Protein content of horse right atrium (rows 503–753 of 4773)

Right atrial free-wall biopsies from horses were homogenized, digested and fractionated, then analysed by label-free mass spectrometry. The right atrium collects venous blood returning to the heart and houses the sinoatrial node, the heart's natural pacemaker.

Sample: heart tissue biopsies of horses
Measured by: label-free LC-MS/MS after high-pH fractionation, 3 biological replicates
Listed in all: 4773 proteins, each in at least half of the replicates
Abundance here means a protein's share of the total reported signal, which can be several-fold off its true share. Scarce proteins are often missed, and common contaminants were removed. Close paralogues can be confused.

S100A11 – S100 calcium binding protein A11 — 380 ppm
CALU – calumenin — 380 ppm
APRT – adenine phosphoribosyltransferase — 380 ppm
APOO – apolipoprotein O — 380 ppm
DCTN2 – dynactin 2 (p50) — 370 ppm
DCTN1 – dynactin 1 — 370 ppm
TUBB2B – tubulin, beta 2B class IIb — 370 ppm
PSMC2 – proteasome (prosome, macropain) 26S subunit, ATPase, 2 — 370 ppm
SOD1 – Equus caballus superoxide dismutase 1, soluble (SOD1), mRNA. — 370 ppm
COQ5 – coenzyme Q5 homolog, methyltransferase (S. cerevisiae) — 370 ppm
LCLAT1 – lysocardiolipin acyltransferase 1 — 370 ppm
ACTN1 – actinin, alpha 1 — 360 ppm
ENSECAG00000021359 – Reticulon — 360 ppm
PCCB – propionyl CoA carboxylase, beta polypeptide — 360 ppm
YWHAG – tyrosine 3-monooxygenase/tryptophan 5-monooxygenase activation protein, gamma — 360 ppm
PGM5 – phosphoglucomutase 5 — 360 ppm
OBSCN – obscurin, cytoskeletal calmodulin and titin-interacting RhoGEF — 360 ppm
DIABLO – diablo, IAP-binding mitochondrial protein — 360 ppm
PSMA1 – Proteasome subunit alpha type — 360 ppm
KLHL41 – kelch-like family member 41 — 360 ppm
HIST2H2AA4 – Histone H2A — 360 ppm
MPST – mercaptopyruvate sulfurtransferase — 360 ppm
HPRT1 – hypoxanthine phosphoribosyltransferase 1 — 350 ppm
EHD1 – EH-domain containing 1 — 350 ppm
RSU1 – Uncharacterized protein — 350 ppm
CSRP1 – cysteine and glycine-rich protein 1 — 350 ppm
FAM162A – family with sequence similarity 162, member A — 350 ppm
ENSECAG00000012586 – Uncharacterized protein — 350 ppm
AFM – afamin — 350 ppm
GSTZ1 – glutathione S-transferase zeta 1 — 350 ppm
SERPIND1 – serpin peptidase inhibitor, clade D (heparin cofactor), member 1 — 350 ppm
PDK3 – pyruvate dehydrogenase kinase, isozyme 3 — 350 ppm
GDI2 – GDP dissociation inhibitor 2 — 340 ppm
PSMC3 – proteasome (prosome, macropain) 26S subunit, ATPase, 3 — 340 ppm
UQCRH – Cytochrome b-c1 complex subunit 6 — 340 ppm
LPP – LIM domain containing preferred translocation partner in lipoma — 340 ppm
HAGH – hydroxyacylglutathione hydrolase — 340 ppm
FHL2 – four and a half LIM domains 2 — 340 ppm
PCCA – propionyl CoA carboxylase, alpha polypeptide — 340 ppm
DARS – Uncharacterized protein — 340 ppm
PFKFB2 – 6-phosphofructo-2-kinase/fructose-2,6-biphosphatase 2 — 340 ppm
COL6A6 – collagen, type VI, alpha 6 — 340 ppm
RPL18 – Equus caballus ribosomal protein L18 (RPL18), mRNA. — 330 ppm
AASS – aminoadipate-semialdehyde synthase — 330 ppm
ANXA4 – annexin A4 — 330 ppm
NDUFB7 – NADH dehydrogenase (ubiquinone) 1 beta subcomplex, 7, 18kDa — 330 ppm
COPS4 – COP9 signalosome subunit 4 — 330 ppm
EHD3 – EH-domain containing 3 — 330 ppm
COQ7 – coenzyme Q7 homolog, ubiquinone (yeast) — 330 ppm
PSMC5 – 26S protease regulatory subunit 8-like protein — 330 ppm
ALDH5A1 – aldehyde dehydrogenase 5 family, member A1 — 330 ppm
PDIA6 – protein disulfide isomerase family A, member 6 — 330 ppm
HNRNPA1 – Equus caballus heterogeneous nuclear ribonucleoprotein A1 (HNRNPA1), mRNA. — 330 ppm
GNB1 – guanine nucleotide binding protein (G protein), beta polypeptide 1 — 330 ppm
TXNDC17 – thioredoxin domain containing 17 — 330 ppm
RAB1A – RAB1A, member RAS oncogene family — 330 ppm
TPM3 – tropomyosin 3 — 330 ppm
QDPR – quinoid dihydropteridine reductase — 330 ppm
PRKAA2 – Equus caballus protein kinase, AMP-activated, alpha 2 catalytic subunit (PRKAA2), mRNA. — 320 ppm
IDH1 – isocitrate dehydrogenase 1 (NADP+), soluble — 320 ppm
CALD1 – caldesmon 1 — 320 ppm
ENSECAG00000000594 – Uncharacterized protein — 320 ppm
TTC38 – tetratricopeptide repeat domain 38 — 320 ppm
TMX4 – thioredoxin-related transmembrane protein 4 — 320 ppm
MYLK3 – myosin light chain kinase 3 — 320 ppm
FAH – fumarylacetoacetate hydrolase (fumarylacetoacetase) — 320 ppm
ENSECAG00000024361 – Sulfurtransferase — 320 ppm
PCBP1 – Equus caballus poly(rC) binding protein 1 (PCBP1), mRNA. — 320 ppm
PSMA5 – proteasome (prosome, macropain) subunit, alpha type, 5 — 320 ppm
NCL – nucleolin — 320 ppm
PPIF – peptidylprolyl isomerase F — 320 ppm
SPTB – spectrin, beta, erythrocytic — 310 ppm
ISOC1 – isochorismatase domain containing 1 — 310 ppm
TKT – transketolase — 310 ppm
SGCD – sarcoglycan, delta (35kDa dystrophin-associated glycoprotein) — 310 ppm
TNXB – tenascin XB — 310 ppm
CLU – Equus caballus clusterin (CLU), mRNA. — 310 ppm
ATP5J2 – ATP synthase, H+ transporting, mitochondrial Fo complex, subunit F2 — 310 ppm
PYGL – Equus caballus phosphorylase, glycogen, liver (PYGL), mRNA. — 310 ppm
PPIB – Equus caballus peptidylprolyl isomerase B (cyclophilin B) (PPIB), mRNA. — 310 ppm
ENSECAG00000010552 – paralemmin 2 — 310 ppm
BCAP31 – B-cell receptor-associated protein 31 — 310 ppm
EIF3A – eukaryotic translation initiation factor 3, subunit A — 310 ppm
PPP1CB – protein phosphatase 1, catalytic subunit, beta isozyme — 310 ppm
PHKA1 – phosphorylase kinase, alpha 1 (muscle) — 300 ppm
NAP1L4 – nucleosome assembly protein 1-like 4 — 300 ppm
CAPNS1 – calpain, small subunit 1 — 300 ppm
NAA50 – N(alpha)-acetyltransferase 50, NatE catalytic subunit — 300 ppm
PSMA6 – proteasome (prosome, macropain) subunit, alpha type, 6 — 300 ppm
MYH3 – myosin, heavy chain 3, skeletal muscle, embryonic — 300 ppm
MT-ATP8 – ATP synthase F(0) complex subunit 8 — 300 ppm
MECR – mitochondrial trans-2-enoyl-CoA reductase — 300 ppm
EMILIN2 – elastin microfibril interfacer 2 — 300 ppm
BGN – Equus caballus biglycan (BGN), mRNA. — 300 ppm
SNTA1 – syntrophin, alpha 1 — 300 ppm
MUT – methylmalonyl CoA mutase — 300 ppm
PAM – peptidylglycine alpha-amidating monooxygenase — 300 ppm
NDUFB3 – NADH dehydrogenase (ubiquinone) 1 beta subcomplex, 3, 12kDa — 300 ppm
SMPX – small muscle protein, X-linked — 300 ppm
NUTF2 – nuclear transport factor 2 — 290 ppm
DHCR7 – 7-dehydrocholesterol reductase — 290 ppm
PSMC1 – proteasome (prosome, macropain) 26S subunit, ATPase, 1 — 290 ppm
PSMD1 – proteasome (prosome, macropain) 26S subunit, non-ATPase, 1 — 290 ppm
VAT1 – vesicle amine transport 1 — 290 ppm
RPL15 – ribosomal protein L15 — 290 ppm
ENSECAG00000025162 – Uncharacterized protein — 290 ppm
COX7A2 – cytochrome c oxidase subunit VIIa polypeptide 2 (liver) — 290 ppm
ANXA11 – annexin A11 — 290 ppm
AAMDC – adipogenesis associated, Mth938 domain containing — 290 ppm
PPP1R12B – protein phosphatase 1, regulatory subunit 12B — 290 ppm
DDX1 – DEAD (Asp-Glu-Ala-Asp) box helicase 1 — 290 ppm
NCEH1 – neutral cholesterol ester hydrolase 1 — 290 ppm
S100A10 – Equus caballus S100 calcium binding protein A10 (S100A10), mRNA. — 290 ppm
ENSECAG00000011023 – Uncharacterized protein — 290 ppm
ENSECAG00000005078 – Uncharacterized protein — 280 ppm
YWHAQ – tyrosine 3-monooxygenase/tryptophan 5-monooxygenase activation protein, theta — 280 ppm
ADSL – Uncharacterized protein — 280 ppm
SLC25A13 – solute carrier family 25 (aspartate/glutamate carrier), member 13 — 280 ppm
GART – phosphoribosylglycinamide formyltransferase, phosphoribosylglycinamide synthetase, phosphoribosylaminoimidazole synthetase — 280 ppm
ATP5D – ATP synthase, H+ transporting, mitochondrial F1 complex, delta subunit — 280 ppm
ACTN4 – actinin, alpha 4 — 280 ppm
NDUFB1 – NADH dehydrogenase (ubiquinone) 1 beta subcomplex, 1, 7kDa — 280 ppm
MYOM3 – Uncharacterized protein — 280 ppm
EPHX1 – epoxide hydrolase 1, microsomal (xenobiotic) — 280 ppm
SNCA – synuclein, alpha (non A4 component of amyloid precursor) — 280 ppm
HNRNPU – heterogeneous nuclear ribonucleoprotein U (scaffold attachment factor A) — 280 ppm
RPS8 – ribosomal protein S8 — 280 ppm
ACTN2 – actinin, alpha 2 — 270 ppm
MPC2 – mitochondrial pyruvate carrier 2 — 270 ppm
GCDH – glutaryl-CoA dehydrogenase — 270 ppm
DTNA – dystrobrevin, alpha — 270 ppm
ENSECAG00000020597 – Proteasome subunit alpha type — 270 ppm
PDPR – pyruvate dehydrogenase phosphatase regulatory subunit — 270 ppm
VAPB – VAMP (vesicle-associated membrane protein)-associated protein B and C — 270 ppm
Spi2-8 – Uncharacterized protein — 270 ppm
KPNB1 – karyopherin (importin) beta 1 — 270 ppm
C1orf170 – PPARGC1 and ESRR induced regulator, muscle 1 — 270 ppm
RPL3L – ribosomal protein L3-like — 270 ppm
SCCPDH – saccharopine dehydrogenase (putative) — 270 ppm
AKAP13 – A kinase (PRKA) anchor protein 13 — 270 ppm
RAP1A – Uncharacterized protein — 270 ppm
PPP1R7 – protein phosphatase 1, regulatory subunit 7 — 270 ppm
FASN – fatty acid synthase — 270 ppm
"SEPT11" – septin 11 — 270 ppm
MTX2 – metaxin 2 — 270 ppm
COPS2 – COP9 signalosome subunit 2 — 270 ppm
RPL7A – Uncharacterized protein — 270 ppm
PGLS – 6-phosphogluconolactonase — 270 ppm
ENSECAG00000009756 – Uncharacterized protein — 270 ppm
UGGT1 – UDP-glucose glycoprotein glucosyltransferase 1 — 270 ppm
PABPC4 – poly(A) binding protein, cytoplasmic 4 (inducible form) — 270 ppm
RPS4X – Equus caballus ribosomal protein S4 (RPS4), mRNA. — 270 ppm
SGCB – sarcoglycan, beta (43kDa dystrophin-associated glycoprotein) — 270 ppm
RPN1 – ribophorin I — 260 ppm
AKR1A1 – Alcohol dehydrogenase (NADP+)-like protein — 260 ppm
RPL5 – Equus caballus ribosomal protein L5 (RPL5), mRNA. — 260 ppm
RPS16 – ribosomal protein S16 — 260 ppm
DNM2 – dynamin 2 — 260 ppm
DYNC1LI1 – dynein, cytoplasmic 1, light intermediate chain 1 — 260 ppm
RPL27 – ribosomal protein L27 — 260 ppm
CTNNA1 – catenin (cadherin-associated protein), alpha 1, 102kDa — 260 ppm
PSMA3 – proteasome (prosome, macropain) subunit, alpha type, 3 — 260 ppm
SERPINB9 – serpin peptidase inhibitor, clade B (ovalbumin), member 9 — 260 ppm
COQ3 – coenzyme Q3 methyltransferase — 260 ppm
TRAP1 – TNF receptor-associated protein 1 — 260 ppm
DNM1 – dynamin 1 — 260 ppm
EIF4H – eukaryotic translation initiation factor 4H — 260 ppm
MAP1B – microtubule-associated protein 1B — 260 ppm
PAFAH1B3 – platelet-activating factor acetylhydrolase 1b, catalytic subunit 3 (29kDa) — 260 ppm
RAC1 – ras-related C3 botulinum toxin substrate 1 (rho family, small GTP binding protein Rac1) — 260 ppm
SMS – spermine synthase — 260 ppm
BPHL – biphenyl hydrolase-like (serine hydrolase) — 260 ppm
PAFAH1B1 – platelet-activating factor acetylhydrolase 1b, regulatory subunit 1 (45kDa) — 260 ppm
DDAH2 – dimethylarginine dimethylaminohydrolase 2 — 250 ppm
OCIAD2 – OCIA domain containing 2 — 250 ppm
ABHD10 – abhydrolase domain containing 10 — 250 ppm
NIT2 – nitrilase family, member 2 — 250 ppm
NID1 – nidogen 1 — 250 ppm
COX7A2L – cytochrome c oxidase subunit VIIa polypeptide 2 like — 250 ppm
HOGA1 – 4-hydroxy-2-oxoglutarate aldolase 1 — 250 ppm
PTGES3L-AARSD1 – PTGES3L-AARSD1 readthrough — 250 ppm
ELOC – transcription elongation factor B (SIII), polypeptide 1 (15kDa, elongin C) — 250 ppm
PLG – Plasminogen Plasmin heavy chain A Plasmin light chain B — 250 ppm
MAPT – microtubule-associated protein tau — 250 ppm
H3F3B – Histone H3 — 250 ppm
ATP5S – ATP synthase, H+ transporting, mitochondrial Fo complex, subunit s (factor B) — 250 ppm
ZADH2 – zinc binding alcohol dehydrogenase domain containing 2 — 240 ppm
PSMA7 – proteasome (prosome, macropain) subunit, alpha type, 7 — 240 ppm
COL14A1 – collagen, type XIV, alpha 1 — 240 ppm
RPLP2 – Equus caballus ribosomal protein, large, P2 (RPLP2), mRNA. — 240 ppm
UBE2V1 – ubiquitin-conjugating enzyme E2 variant 1 — 240 ppm
PLXNB2 – plexin B2 — 240 ppm
AGT – angiotensinogen (serpin peptidase inhibitor, clade A, member 8) — 240 ppm
ANK2 – ankyrin 2, neuronal — 240 ppm
RPS19 – ribosomal protein S19 — 240 ppm
ALAD – aminolevulinate dehydratase — 240 ppm
TST – thiosulfate sulfurtransferase (rhodanese) — 240 ppm
GNAO1 – guanine nucleotide binding protein (G protein), alpha activating activity polypeptide O — 240 ppm
RPS2 – ribosomal protein S2 — 240 ppm
PFKL – phosphofructokinase, liver — 240 ppm
CDH2 – Uncharacterized protein — 240 ppm
RPL13 – ribosomal protein L13 — 240 ppm
RPS13 – ribosomal protein S13 — 240 ppm
IMPA1 – inositol(myo)-1(or 4)-monophosphatase 1 — 240 ppm
OPLAH – 5-oxoprolinase (ATP-hydrolysing) — 240 ppm
CAP1 – CAP, adenylate cyclase-associated protein 1 (yeast) — 240 ppm
PMPCA – peptidase (mitochondrial processing) alpha — 240 ppm
SERPINF2 – serpin peptidase inhibitor, clade F (alpha-2 antiplasmin, pigment epithelium derived factor), member 2 — 240 ppm
COQ10A – coenzyme Q10 homolog A (S. cerevisiae) — 230 ppm
KNG1 – kininogen 1 — 230 ppm
RPS7 – ribosomal protein S7 — 230 ppm
RAB11B – RAB11B, member RAS oncogene family — 230 ppm
APOH – apolipoprotein H (beta-2-glycoprotein I) — 230 ppm
SH3BGR – SH3 domain binding glutamate-rich protein — 230 ppm
ENSECAG00000000537 – Uncharacterized protein — 230 ppm
PPM1F – protein phosphatase, Mg2+/Mn2+ dependent, 1F — 230 ppm
ATP6V1A – ATPase, H+ transporting, lysosomal 70kDa, V1 subunit A — 230 ppm
PREP – prolyl endopeptidase — 230 ppm
FBN1 – fibrillin 1 — 230 ppm
PHKB – phosphorylase kinase, beta — 230 ppm
PSMB1 – proteasome (prosome, macropain) subunit, beta type, 1 — 230 ppm
SERPINF1 – Equus caballus serpin peptidase inhibitor, clade F (alpha-2 antiplasmin, pigment epithelium derived factor), member 1 (SERPINF1), mRNA. — 230 ppm
PHOSPHO1 – phosphatase, orphan 1 — 230 ppm
SPTA1 – spectrin, alpha, erythrocytic 1 — 230 ppm
RTCB – tRNA-splicing ligase RtcB homolog — 230 ppm
SMC3 – Uncharacterized protein — 230 ppm
NDUFV3 – NADH dehydrogenase (ubiquinone) flavoprotein 3, 10kDa — 230 ppm
KYAT1 – cysteine conjugate-beta lyase, cytoplasmic — 230 ppm
FGF1 – fibroblast growth factor 1 (acidic) — 230 ppm
HNRNPD – heterogeneous nuclear ribonucleoprotein D (AU-rich element RNA binding protein 1, 37kDa) — 230 ppm
SH3BGRL – SH3 domain binding glutamate-rich protein like — 230 ppm
RHOA – ras homolog family member C — 220 ppm
GRTP1 – growth hormone regulated TBC protein 1 — 220 ppm
TOMM70 – translocase of outer mitochondrial membrane 70 homolog A (S. cerevisiae) — 220 ppm
PSMB5 – proteasome (prosome, macropain) subunit, beta type, 5 — 220 ppm
MCCC1 – methylcrotonoyl-CoA carboxylase 1 (alpha) — 220 ppm
HUWE1 – HECT, UBA and WWE domain containing 1, E3 ubiquitin protein ligase — 220 ppm
CAND2 – cullin-associated and neddylation-dissociated 2 (putative) — 220 ppm
ARPC2 – actin related protein 2/3 complex, subunit 2, 34kDa — 220 ppm
NDUFB11 – NADH dehydrogenase (ubiquinone) 1 beta subcomplex, 11, 17.3kDa — 220 ppm
DSTN – destrin (actin depolymerizing factor) — 220 ppm
CAP2 – CAP, adenylate cyclase-associated protein, 2 (yeast) — 220 ppm
APOB – apolipoprotein B — 220 ppm
NT5E – 5-nucleotidase, ecto (CD73) — 220 ppm
RPL10A – ribosomal protein L10a — 220 ppm
ACY1 – Uncharacterized protein — 220 ppm
HNRNPA3 – heterogeneous nuclear ribonucleoprotein A3 — 220 ppm
PTGIS – prostaglandin I2 (prostacyclin) synthase — 220 ppm
APPL1 – adaptor protein, phosphotyrosine interaction, PH domain and leucine zipper containing 1 — 220 ppm
LAMA4 – laminin, alpha 4 — 220 ppm
SFPQ – splicing factor proline/glutamine-rich — 220 ppm